## Proteins co-purifying with Strep-tagged AMPK alpha1 from human HEK293T cells [1-217 of 434]

AMP-activated protein kinase (AMPK) is the cell's main energy sensor: a heterotrimer of a catalytic alpha subunit with regulatory beta and gamma subunits that is switched on when AMP and ADP rise relative to ATP. TwinStrep-tagged AMPK alpha1 (PRKAA1) was overexpressed in HEK293T cells and captured on Strep-Tactin beads, with empty-vector transfected cells processed the same way as the background control. The study asks whether AMPK associates with the linear (M1-linked) ubiquitin machinery, namely the LUBAC ligase component HOIP and the deubiquitinase OTULIN.

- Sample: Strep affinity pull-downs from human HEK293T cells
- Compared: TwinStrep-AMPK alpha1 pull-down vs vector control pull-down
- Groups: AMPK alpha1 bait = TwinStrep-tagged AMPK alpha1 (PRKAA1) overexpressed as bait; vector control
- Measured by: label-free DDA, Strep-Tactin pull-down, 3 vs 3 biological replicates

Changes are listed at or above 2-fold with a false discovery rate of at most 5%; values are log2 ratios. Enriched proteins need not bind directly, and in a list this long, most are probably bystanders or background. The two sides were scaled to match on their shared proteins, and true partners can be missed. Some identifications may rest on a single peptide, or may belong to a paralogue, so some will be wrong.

Of 2103 proteins compared, 434 were enriched.

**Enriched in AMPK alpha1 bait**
- MMAB – Corrinoid adenosyltransferase MMAB  +9.8, q=0.004
- PRKAA1 – 5'-AMP-activated protein kinase catalytic subunit alpha-1  +8.6, q=0.01
- PRKAB1 – 5'-AMP-activated protein kinase subunit beta-1  +8.3, q=0.004
- CDC37 – Hsp90 co-chaperone Cdc37  +5.5, q=0.01
- SMS – Spermine synthase  +5.1, q=0.01
- PJA2 – E3 ubiquitin-protein ligase Praja-2  +5.1, q=0.02
- NACC1 – Nucleus accumbens-associated protein 1  +4.9, q=0.01
- SIRT1 – NAD-dependent protein deacetylase sirtuin-1  +4.6, q=0.01
- GALK1 – Galactokinase  +4.6, q=0.01
- PFKL – ATP-dependent 6-phosphofructokinase, liver type  +4.5, q=0.01
- PRKAG1 – 5'-AMP-activated protein kinase subunit gamma-1  +4.5, q=0.01
- SKIC3 – Superkiller complex protein 3  +4.4, q=0.03
- CAND2 – Cullin-associated NEDD8-dissociated protein 2  +4.4, q=0.03
- VPS41 – Vacuolar protein sorting-associated protein 41 homolog  +4.4, q=0.02
- APBB1 – Amyloid beta precursor protein binding family B member 1  +4.3, q=0.02
- DUSP9 – Dual specificity protein phosphatase 9  +4.3, q=0.04
- SNX9 – Sorting nexin-9  +4.2, q=0.03
- GPAT4 – Glycerol-3-phosphate acyltransferase 4  +4.1, q=0.02
- HSP90AA1 – Heat shock protein HSP 90-alpha  +4.1, q=0.01
- DCAF1 – DDB1- and CUL4-associated factor 1  +4.1, q=0.02
- COPS2 – COP9 signalosome complex subunit 2  +4.0, q=0.02
- RB1 – Retinoblastoma-associated protein  +4.0, q=0.03
- PYCR1 – Pyrroline-5-carboxylate reductase 1, mitochondrial  +4.0, q=0.02
- PANK4 – 4'-phosphopantetheine phosphatase  +3.9, q=0.02
- ANKRD52 – Serine/threonine-protein phosphatase 6 regulatory ankyrin repeat subunit C  +3.9, q=0.02
- AKAP11 – A-kinase anchor protein 11  +3.8, q=0.02
- LRCH3 – DISP complex protein LRCH3  +3.8, q=0.03
- YOD1 – Ubiquitin thioesterase OTU1  +3.8, q=0.02
- AAAS – Aladin  +3.8, q=0.01
- MAP2K3 – Dual specificity mitogen-activated protein kinase kinase 3  +3.8, q=0.02
- DUS3L – tRNA-dihydrouridine(47) synthase [NAD(P)(+)]-like  +3.8, q=0.03
- DNAJC12 – DnaJ homolog subfamily C member 12  +3.7, q=0.02
- PPP6R3 – Serine/threonine-protein phosphatase 6 regulatory subunit 3  +3.7, q=0.02
- PI4KB – Phosphatidylinositol 4-kinase beta  +3.7, q=0.02
- RAF1 – RAF proto-oncogene serine/threonine-protein kinase  +3.6, q=0.01
- APAF1 – Apoptotic protease-activating factor 1  +3.6, q=0.02
- CREBBP – CREB-binding protein  +3.6, q=0.02
- DCAF5 – DDB1- and CUL4-associated factor 5  +3.6, q=0.03
- MRNIP – MRN complex-interacting protein  +3.5, q=0.02
- FANCI – Fanconi anemia group I protein  +3.5, q=0.02
- VPS18 – Vacuolar protein sorting-associated protein 18 homolog  +3.5, q=0.02
- PDLIM5 – PDZ and LIM domain protein 5  +3.5, q=0.03
- HTATSF1 – 17S U2 SnRNP complex component HTATSF1  +3.4, q=0.02
- TUBB3 – Tubulin beta-3 chain  +3.4, q=0.02
- CDC45 – Cell division control protein 45 homolog  +3.4, q=0.02
- DHX34 – Probable ATP-dependent RNA helicase DHX34  +3.4, q=0.04
- IKBKG – NF-kappa-B essential modulator  +3.4, q=0.04
- PDCD2 – Programmed cell death protein 2  +3.4, q=0.03
- SART3 – Spliceosome associated factor 3, U4/U6 recycling protein  +3.3, q=0.02
- VCPIP1 – Deubiquitinating protein VCPIP1  +3.3, q=0.03
- NDRG1 – Protein NDRG1  +3.3, q=0.02
- TBC1D23 – TBC1 domain family member 23  +3.2, q=0.02
- HSP90AB1 – Heat shock protein HSP 90-beta  +3.2, q=0.02
- ALG1 – Chitobiosyldiphosphodolichol beta-mannosyltransferase  +3.2, q=0.02
- MEMO1 – Protein MEMO1  +3.2, q=0.01
- TOR1AIP2 – Torsin-1A-interacting protein 2  +3.2, q=0.03
- GYS1 – Glycogen [starch] synthase, muscle  +3.1, q=0.02
- NUP188 – Nucleoporin NUP188  +3.1, q=0.02
- RAD17 – Cell cycle checkpoint protein RAD17  +3.1, q=0.03
- POLD1 – DNA polymerase delta catalytic subunit  +3.1, q=0.02
- WDR75 – WD repeat-containing protein 75  +3.1, q=0.02
- ACADSB – Short/branched chain specific acyl-CoA dehydrogenase, mitochondrial  +3.1, q=0.03
- MLF2 – Myeloid leukemia factor 2  +3.1, q=0.02
- TGS1 – Trimethylguanosine synthase  +3.1, q=0.02
- PPP6R1 – Serine/threonine-protein phosphatase 6 regulatory subunit 1  +3.0, q=0.03
- TRAFD1 – TRAF-type zinc finger domain-containing protein 1  +3.0, q=0.02
- USP9X – Ubiquitin carboxyl-terminal hydrolase 9X  +3.0, q=0.03
- ELP1 – Elongator complex protein 1  +3.0, q=0.02
- TBC1D4 – TBC1 domain family member 4  +3.0, q=0.03
- IPO9 – Importin-9  +3.0, q=0.03
- NUP155 – Nuclear pore complex protein Nup155  +2.9, q=0.02
- TP53BP2 – Apoptosis-stimulating of p53 protein 2  +2.9, q=0.03
- RNH1 – Ribonuclease inhibitor  +2.9, q=0.02
- TONSL – Tonsoku-like protein  +2.9, q=0.03
- PYCR2 – Pyrroline-5-carboxylate reductase 2  +2.9, q=0.03
- FEZ2 – Fasciculation and elongation protein zeta-2  +2.9, q=0.02
- GANAB – Neutral alpha-glucosidase AB  +2.9, q=0.02
- BUB1B – Mitotic checkpoint serine/threonine-protein kinase BUB1 beta  +2.8, q=0.02
- TUBB6 – Tubulin beta-6 chain  +2.8, q=0.02
- PRKCD – Protein kinase C delta type  +2.8, q=0.04
- PLAA – Phospholipase A-2-activating protein  +2.8, q=0.02
- GFM2 – Ribosome-releasing factor 2, mitochondrial  +2.8, q=0.04
- EIF2B3 – Translation initiation factor eIF2B subunit gamma  +2.8, q=0.03
- NAA30 – N-alpha-acetyltransferase 30  +2.8, q=0.03
- RIC8A – Chaperone Ric-8A  +2.8, q=0.02
- MSTO1 – Protein misato homolog 1  +2.8, q=0.03
- POLR2B – DNA-directed RNA polymerase II subunit RPB2  +2.8, q=0.02
- NMD3 – 60S ribosomal export protein NMD3  +2.7, q=0.02
- TUBB4A – Tubulin beta-4A chain  +2.7, q=0.02
- MICALL1 – MICAL-like protein 1  +2.7, q=0.03
- TCAF1 – TRPM8 channel-associated factor 1  +2.7, q=0.03
- CHCHD4 – Mitochondrial intermembrane space import and assembly protein 40  +2.7, q=0.02
- DCP2 – m7GpppN-mRNA hydrolase  +2.7, q=0.02
- INPP5B – Type II inositol 1,4,5-trisphosphate 5-phosphatase  +2.7, q=0.04
- SPTLC1 – Serine palmitoyltransferase 1  +2.7, q=0.02
- MRPL13 – Large ribosomal subunit protein uL13m  +2.7, q=0.02
- ALDH1L2 – Mitochondrial 10-formyltetrahydrofolate dehydrogenase  +2.7, q=0.02
- SAMHD1 – Deoxynucleoside triphosphate triphosphohydrolase SAMHD1  +2.7, q=0.03
- PRPF39 – Pre-mRNA-processing factor 39  +2.7, q=0.02
- TSEN34 – tRNA-splicing endonuclease subunit Sen34  +2.7, q=0.04
- MTR – Methionine synthase  +2.7, q=0.03
- ZNF414 – Zinc finger protein 414  +2.7, q=0.04
- RPS6KA5 – Ribosomal protein S6 kinase alpha-5  +2.7, q=0.04
- CDC25C – M-phase inducer phosphatase 3  +2.7, q=0.04
- TES – Testin  +2.7, q=0.02
- COPB1 – Coatomer subunit beta  +2.6, q=0.02
- WDR41 – WD repeat-containing protein 41  +2.6, q=0.04
- CIAO1 – Probable cytosolic iron-sulfur protein assembly protein CIAO1  +2.6, q=0.02
- BCR – Breakpoint cluster region protein  +2.6, q=0.04
- TUBB4B – Tubulin beta-4B chain  +2.6, q=0.02
- FKBP5 – Peptidyl-prolyl cis-trans isomerase FKBP5  +2.6, q=0.02
- UBE2O – (E3-independent) E2 ubiquitin-conjugating enzyme  +2.6, q=0.03
- TMT1B – Thiol S-methyltransferase TMT1B  +2.6, q=0.04
- PPM1G – Protein phosphatase 1G  +2.6, q=0.03
- FBXL12 – F-box/LRR-repeat protein 12  +2.6, q=0.04
- MAPRE2 – Microtubule-associated protein RP/EB family member 2  +2.6, q=0.03
- PFKM – ATP-dependent 6-phosphofructokinase, muscle type  +2.6, q=0.04
- NEK9 – Serine/threonine-protein kinase Nek9  +2.6, q=0.03
- AGTPBP1 – Cytosolic carboxypeptidase 1  +2.6, q=0.03
- DIAPH3 – Protein diaphanous homolog 3  +2.5, q=0.02
- PPP6C – Serine/threonine-protein phosphatase 6 catalytic subunit  +2.5, q=0.04
- IRS4 – Insulin receptor substrate 4  +2.5, q=0.02
- IDH3B – Isocitrate dehydrogenase [NAD] subunit beta, mitochondrial  +2.5, q=0.02
- TUBB2B – Tubulin beta-2B chain  +2.5, q=0.02
- MAP2K7 – Dual specificity mitogen-activated protein kinase kinase 7  +2.5, q=0.03
- GTF2H2 – General transcription factor IIH subunit 2  +2.5, q=0.02
- GUF1 – Translation factor GUF1, mitochondrial  +2.5, q=0.04
- OTULIN – Ubiquitin thioesterase otulin  +2.5, q=0.03
- ALDH3A2 – Aldehyde dehydrogenase family 3 member A2  +2.5, q=0.02
- OGA – Protein O-GlcNAcase  +2.5, q=0.03
- TUBB – Tubulin beta chain  +2.5, q=0.03
- CORO7 – Coronin-7  +2.5, q=0.02
- UBXN1 – UBX domain-containing protein 1  +2.4, q=0.02
- POLA2 – DNA polymerase alpha subunit B  +2.4, q=0.02
- PCK2 – Phosphoenolpyruvate carboxykinase [GTP], mitochondrial  +2.4, q=0.03
- AGL – Glycogen debranching enzyme  +2.4, q=0.02
- COG1 – Conserved oligomeric Golgi complex subunit 1  +2.4, q=0.02
- PRKCI – Protein kinase C iota type  +2.4, q=0.03
- VPS33B – Vacuolar protein sorting-associated protein 33B  +2.4, q=0.03
- PRC1 – Protein regulator of cytokinesis 1  +2.4, q=0.03
- PKN1 – Serine/threonine-protein kinase N1  +2.4, q=0.02
- COPG1 – Coatomer subunit gamma-1  +2.4, q=0.04
- TAB2 – TGF-beta-activated kinase 1 and MAP3K7-binding protein 2  +2.4, q=0.03
- MAIP1 – m-AAA protease-interacting protein 1, mitochondrial  +2.4, q=0.02
- HAT1 – Histone acetyltransferase type B catalytic subunit  +2.4, q=0.02
- RANGAP1 – Ran GTPase-activating protein 1  +2.4, q=0.02
- HLA-C – HLA class I histocompatibility antigen, C alpha chain  +2.4, q=0.02
- POLA1 – DNA polymerase alpha catalytic subunit  +2.4, q=0.03
- TTK – Dual specificity protein kinase TTK  +2.3, q=0.03
- CAD – Multifunctional protein CAD  +2.3, q=0.04
- PTCD1 – Pentatricopeptide repeat-containing protein 1, mitochondrial  +2.3, q=0.03
- AFG2B – ATPase family gene 2 protein homolog B  +2.3, q=0.04
- MCM7 – DNA replication licensing factor MCM7  +2.3, q=0.03
- HMCES – Abasic site processing protein HMCES  +2.3, q=0.03
- TUBA1C – Tubulin alpha-1C chain  +2.3, q=0.03
- MLLT11 – Protein AF1q  +2.3, q=0.03

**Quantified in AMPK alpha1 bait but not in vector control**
- MACO1 – Macoilin  3/3 replicates
- DCAF8 – DDB1- and CUL4-associated factor 8  3/3 replicates
- NEDD8 – Ubiquitin-like protein NEDD8  3/3 replicates
- PRKAG2 – 5'-AMP-activated protein kinase subunit gamma-2  3/3 replicates
- HECTD3 – E3 ubiquitin-protein ligase HECTD3  3/3 replicates
- ENTR1 – Endosome-associated-trafficking regulator 1  3/3 replicates
- RDH10 – Retinol dehydrogenase 10  3/3 replicates
- PIKFYVE – 1-phosphatidylinositol 3-phosphate 5-kinase  3/3 replicates
- ATG9A – Autophagy-related protein 9A  3/3 replicates
- CLASP2 – CLIP-associating protein 2  3/3 replicates
- NME1 – Nucleoside diphosphate kinase A  3/3 replicates
- PGM3 – Phosphoacetylglucosamine mutase  3/3 replicates
- WDR59 – GATOR2 complex protein WDR59  3/3 replicates
- ZNG1B – Zinc-regulated GTPase metalloprotein activator 1B  3/3 replicates
- PRKCZ – Protein kinase C zeta type  3/3 replicates
- NAV1 – Neuron navigator 1  3/3 replicates
- UBE3C – Ubiquitin-protein ligase E3C  3/3 replicates
- STRADA – STE20-related kinase adapter protein alpha  3/3 replicates
- SHC1 – SHC-transforming protein 1  3/3 replicates
- RABL3 – Rab-like protein 3  3/3 replicates
- EFL1 – Elongation factor-like GTPase 1  3/3 replicates
- COPS5 – COP9 signalosome complex subunit 5  3/3 replicates
- NAB1 – NGFI-A-binding protein 1  3/3 replicates
- REV1 – DNA repair protein REV1  3/3 replicates
- MAGED4 – Melanoma-associated antigen D4  3/3 replicates
- TMX1 – Thioredoxin-related transmembrane protein 1  3/3 replicates
- RAB3GAP1 – Rab3 GTPase-activating protein catalytic subunit  3/3 replicates
- SKP2 – S-phase kinase-associated protein 2  3/3 replicates
- INTS7 – Integrator complex subunit 7  3/3 replicates
- RXRB – Retinoic acid receptor RXR-beta  3/3 replicates
- NR2C1 – Nuclear receptor subfamily 2 group C member 1  3/3 replicates
- ACTR1B – Beta-centractin  3/3 replicates
- VPS33A – Vacuolar protein sorting-associated protein 33A  3/3 replicates
- NOCT – Nocturnin  3/3 replicates
- RADX – RPA-related protein RADX  3/3 replicates
- GSK3B – Glycogen synthase kinase-3 beta  3/3 replicates
- THUMPD1 – THUMP domain-containing protein 1  3/3 replicates
- STXBP1 – Syntaxin-binding protein 1  3/3 replicates
- DENND11 – DENN domain-containing protein 11  3/3 replicates
- USP11 – Ubiquitin carboxyl-terminal hydrolase 11  3/3 replicates
- INTS3 – Integrator complex subunit 3  3/3 replicates
- KSR1 – Kinase suppressor of Ras 1  3/3 replicates
- ARAF – Serine/threonine-protein kinase A-Raf  3/3 replicates
- UBE2G2 – Ubiquitin-conjugating enzyme E2 G2  3/3 replicates
- EDRF1 – Erythroid differentiation-related factor 1  3/3 replicates
- IVNS1ABP – Influenza virus NS1A-binding protein  3/3 replicates
- EML4 – Echinoderm microtubule-associated protein-like 4  3/3 replicates
- SKIC8 – Superkiller complex protein 8  3/3 replicates
- RPAP1 – RNA polymerase II-associated protein 1  3/3 replicates
- PLEKHA5 – Pleckstrin homology domain-containing family A member 5  3/3 replicates
- PIAS1 – E3 SUMO-protein ligase PIAS1  3/3 replicates
- RNF126 – E3 ubiquitin-protein ligase RNF126  3/3 replicates
- THEMIS2 – Protein THEMIS2  3/3 replicates
- MOCS2 – Molybdopterin synthase sulfur carrier subunit  3/3 replicates
- RARS2 – Probable arginine--tRNA ligase, mitochondrial  3/3 replicates
- ATG2B – Autophagy-related protein 2 homolog B  3/3 replicates
- NUDT8 – Mitochondrial coenzyme A diphosphatase NUDT8  3/3 replicates
- WRAP53 – Telomerase Cajal body protein 1  3/3 replicates
- NAA38 – N-alpha-acetyltransferase 38, NatC auxiliary subunit  3/3 replicates
- PRMT1 – Protein arginine N-methyltransferase 1  3/3 replicates
- RETSAT – All-trans-retinol 13,14-reductase  3/3 replicates

Besides the bait itself, the regulatory subunits PRKAB1, PRKAG1 and PRKAG2 are strongly enriched, showing that the tagged alpha1 assembled into heterotrimers. The HSP90–CDC37 kinase chaperone pair and the known AMPK substrate TBC1D4 also co-purify. Because the bait is overexpressed and captured from whole lysate, enriched proteins may bind indirectly or only through excess bait.